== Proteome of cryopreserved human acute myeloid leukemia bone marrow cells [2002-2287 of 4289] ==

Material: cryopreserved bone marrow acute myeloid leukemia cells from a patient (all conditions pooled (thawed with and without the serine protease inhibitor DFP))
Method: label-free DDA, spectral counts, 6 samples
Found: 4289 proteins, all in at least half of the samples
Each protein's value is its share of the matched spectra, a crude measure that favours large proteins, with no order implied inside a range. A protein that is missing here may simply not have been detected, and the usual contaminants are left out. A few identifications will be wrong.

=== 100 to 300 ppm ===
AASDHPPT
ACSL4
ADA2
AP2A2
BCAP29
BOLA2
BPI
BPTF
BZW1
CAMK2G
CASP3
CCDC12
CDK12
CDKN2AIP
CIAO1
CLC
COX17
COX7A2L
CPPED1
CTSH
CUL2
DDX10
DHCR7
DIMT1
DNAJC3
EIF1AY
ERCC2
FBP1
GIT2
GLRX
GLRX5
GNA13
GTF3C4
GTF3C5
HBD
hCG_1984214
HLA-DPB1
HMG20A
IDI1
IMP3
IMP4
INTS9
IPO9
KLC1
LEO1
MAK16
MAP7D1
MFN2
MMP9
MOV10
MPG
MRPL11
MRPL47
MTHFD1L
MTHFD2
MTIF2
NDUFS7
NUCB1
OSBP
PADI4
PBDC1
PCM1
PCYT1A
PDLIM5
PFDN6
PGM1
PGRMC2
PIP4K2A
PLCG2
PLPBP
POLE3
PPP4R2
PPWD1
PRKACA
PRPF38B
PSMG1
PTDSS1
PUS7
RAB3D
RAB3GAP2
RBBP6
RBM42
RPL35A
RPL7L1
SDCBP
SH3KBP1
SMNDC1
SNRPC
SNX1
SNX6
SRPK1
TRIP12
URB2
VTA1
WTAP
XPOT

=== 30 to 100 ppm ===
ABRACL
ADISSP
AGL
AHCYL1
AHSG
AIF1
ANKRD44
ANXA3
APPL1
ARAP1
ARRB2
ATP5J2-PTCD1
ATP5MK
ATP6V0A1
BIN2
BTK
CCDC22
CD2AP
CD38
CD63
CDS2
CHTOP
CIAPIN1
CLCC1
CLUH
CMC2
COA6
COPS5
COX20
CRTAP
CWC22
CZIB
DCAF7
DDX41
DDX56
DEF6
DHTKD1
DMAP1
DNPH1
DYNLT1
EHMT1
EHMT2
EIF2B3
EPS15
EPS15L1
EXOSC4
EXOSC7
FAM98A
FCN1
FHOD1
FKBP15
FRG1
FXN
GIMAP1
GNL2
GOLGA3
GPS1
GTF2H2/GTF2H2C
H3C15
HEMGN
HGH1
HGS
HK3
HLA-C
IBA57
ICAM3
IDE
IGHM
IL16
IRF2BP1
ITGA4
ITGA5
ITPA
KCNAB2
KIF2A
LACTB2
LDAH
LRBA
LZIC
MACROH2A2
MAX
MCU
MGAT1
MLYCD
MMAB
MORC3
MPC2
MRI1
MRPL14
MRPL21
MRPL22
MRPL40
MRPL41
MRPL50
MRPS16
MRPS18A
MRPS2
MT-CO1
MT-CO3
NAA50
NAPG
NARS2
NCAPD2
NDC1
NDUFA7
NDUFB11
NDUFB7
NDUFC2
NFS1
NIPSNAP2
NLRX1
NMD3
NOC3L
NVL
OGFR
PCF11
PCYOX1L
PDP1
PHF3
PIN1
PLAA
PLBD2
PLD3
POLR1D
POLR2D
POLR2I
PPAT
PPP1R18
PRPSAP2
PSMD9
PTGS1
PTPN11
PYM1
RAB1A
RAP2B
RBBP5
RBM27
RER1
RFC3
RMDN3
RNF114
RPL24
RPL31
RPS10
RPS6KA1
RRP1
S100A10
SARDH
SCAMP1
SCAMP2
SCFD2
SCML2
SEC23A
SEC62
SH3GLB1
SIPA1
SLC1A5
SNRPGP15/SNRPG
SREK1
STXBP3
SUZ12
SYPL1
TBCE
TFCP2
TFIP11
TK1
TKFC
TMED5
TMEM205
TMEM209
TMEM70
TMX2
TRIR
TRMT1
TRMT112
TXLNA
UBE2M
UBR5
UMPS
UTP20
VAMP7
VBP1
VPS35L
WDR74
WRNIP1
YARS2
YBX3
ZCCHC8
ZNF148
ZPR1